Title: Nipsnap homolog 2 (NIPSNAP2), Equus caballus

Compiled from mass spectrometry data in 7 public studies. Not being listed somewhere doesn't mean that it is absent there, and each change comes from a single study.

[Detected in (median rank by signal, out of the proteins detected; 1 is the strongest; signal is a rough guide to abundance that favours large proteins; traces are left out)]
  left atrium	#68 of 3100 (3 studies, 50 to 130)
  right ventricle	#100 of 4600 (1 study)
  left ventricle	#96 of 3600 (2 studies, 62 to 130)
  right atrium	#100 of 3900 (2 studies, 63 to 140)
  articular cartilage	#1100 of 3000 (1 study)
  endometrium	#930 of 2000 (1 study)
  superficial digital flexor tendon	#1600 of 4600 (1 study)
  common digital extensor tendon	#1500 of 3800 (1 study)
  deep digital flexor tendon	#1500 of 3900 (1 study)
  myofibroblasts	#1900 of 3200 (1 study)